Polar metabolites in cecal contents of C57BL/6J mice on high-fat diet: vancomycin versus placebo

Here C57BL/6J mice received vancomycin (1 g/L) or plain water to drink from 6 weeks of age, were switched to a 60% fat diet at 7 weeks, and had their cecal contents sampled at 11 weeks after a 2-hour fast. Vancomycin, a poorly absorbed glycopeptide active mainly against Gram-positive bacteria, alters the gut microbiota when taken by mouth. HILIC LC-MS in positive ion mode covered amino acids, amines, nucleosides and acylcarnitines.

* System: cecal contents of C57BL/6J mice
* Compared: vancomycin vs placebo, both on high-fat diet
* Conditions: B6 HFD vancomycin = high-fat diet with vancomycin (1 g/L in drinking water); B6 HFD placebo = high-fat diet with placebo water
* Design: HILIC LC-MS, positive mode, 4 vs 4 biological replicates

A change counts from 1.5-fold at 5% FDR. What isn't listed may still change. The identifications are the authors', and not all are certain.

Of 100 compounds compared, 40 were higher and 32 lower in “B6 HFD vancomycin” than in “B6 HFD placebo”.

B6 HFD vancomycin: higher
CAR 10:0: 130-fold, q=2e-06; CAR 8:0: 110-fold, q=5e-05; CAR 12:1: 45-fold, q=0.0001; Creatinine: 34-fold, q=8e-06; 1-Methylnicotinamide: 31-fold, q=9e-07; CAR 12:0: 25-fold, q=3e-06; CAR 6:0: 24-fold, q=5e-06; Glycerophosphocholine: 15-fold, q=3e-05; CAR 10:2: 14-fold, q=4e-06; CAR 14:1: 13-fold, q=1e-05; Putrescine: 8.9-fold, q=2e-05; Creatine: 6.8-fold, q=2e-05; Deoxycytidine: 6.6-fold, q=4e-05; CAR 14:0: 6.5-fold, q=6e-05; Cytosine: 6.1-fold, q=3e-05; Thymidine: 5.6-fold, q=3e-05; Guanine: 5.4-fold, q=7e-05; 5-Aminolevulinic acid: 5.3-fold, q=0.0002; Choline: 5.2-fold, q=8e-05; CAR 5:0: 5.1-fold, q=0.0004; CAR 14:2: 5-fold, q=0.0002; Kynurenic acid: 4.5-fold, q=0.009; CAR 2:0: 4.5-fold, q=0.0001.
5'-Methylthioadenosine: 4.2-fold, q=0.0002; Ornithine: 4.1-fold, q=0.0003; Xanthosine: 3.5-fold, q=0.0003; Proline: 3.1-fold, q=0.001; CAR 16:0: 2.7-fold, q=0.005; NMMA: 2.7-fold, q=0.0009; Betaine: 2.5-fold, q=0.001; Acetylcholine: 2.5-fold, q=0.01; CAR 18:2: 2.4-fold, q=0.02; cis-3-Hydroxyproline: 2.3-fold, q=0.002; N6,N6,N6-Trimethyllysine: 2.2-fold, q=0.004; Threonine: 2.2-fold, q=0.008; Imidazoleacetic acid: 2.1-fold, q=0.03; Dimethylarginine: 2-fold, q=0.01; CAR 16:0;O: 2-fold, q=0.03.

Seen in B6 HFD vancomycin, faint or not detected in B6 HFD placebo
Allantoin: 4/4 replicates; Pyroglutamic acid: 4/4 replicates.

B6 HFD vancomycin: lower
3-Dehydroxycarnitine: 110-fold, q=5e-08; Histidinol: 82-fold, q=5e-08; Spermidine: 27-fold, q=2e-05; GABA: 15-fold, q=3e-06; Citrulline: 15-fold, q=4e-06; Taurine: 14-fold, q=4e-05; N-Acetylhistamine: 13-fold, q=2e-05; Pipecolic acid: 10-fold, q=2e-06; Phosphocholine: 7.8-fold, q=2e-05; Anthranilic acid: 6.3-fold, q=0.03; Methionine: 5.9-fold, q=5e-05; Methionine sulfoxide: 5.3-fold, q=0.0007; Phenylalanine: 5.3-fold, q=0.0002; Valine: 4.3-fold, q=0.002; Alanine: 4.3-fold, q=0.0004; Leucine: 4.3-fold, q=0.0003; Sarcosine: 4.3-fold, q=0.0003; beta-Alanine: 3.6-fold, q=0.0006; Aspartic acid: 3.3-fold, q=0.001; Lysine: 3.1-fold, q=0.0009; Anserine: 2.9-fold, q=0.004; Tyrosine: 2.9-fold, q=0.002; Isoleucine: 2.8-fold, q=0.002; Adenosine: 2.4-fold, q=0.02.
CAR 5:0;DC: 2.3-fold, q=0.005; CAR 20:0: 2.2-fold, q=0.03; Histamine: 2.1-fold, q=0.006; CAR 4:0: 2.1-fold, q=0.009; Urocanic acid: 2.1-fold, q=0.005; Carnitine: 2.1-fold, q=0.01; Thiamine: 2-fold, q=0.007; CAR 3:0: 1.8-fold, q=0.05.

Many acylcarnitines, especially medium-chain ones (CAR 8:0, 10:0, 12:1), along with creatinine, 1-methylnicotinamide and several nucleosides and bases (deoxycytidine, thymidine, cytosine, guanine), rise with vancomycin. Among the falls are 3-dehydroxycarnitine and histidinol, along with spermidine, GABA, taurine and a range of free amino acids.